**ZEAMMB73_Zm00001d023516, Salt stress-induced protein in Zea mays**

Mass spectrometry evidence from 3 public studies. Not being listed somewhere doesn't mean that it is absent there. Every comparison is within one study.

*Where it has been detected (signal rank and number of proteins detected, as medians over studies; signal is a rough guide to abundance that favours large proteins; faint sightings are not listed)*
- leaf [#220 of 1700 (1 study)]
- root [#1100 of 2200 (1 study)]

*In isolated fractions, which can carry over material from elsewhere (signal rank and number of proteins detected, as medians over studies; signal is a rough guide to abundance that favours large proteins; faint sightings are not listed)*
- leaf, depleted of abundant proteins [#490 of 2100 (1 study)]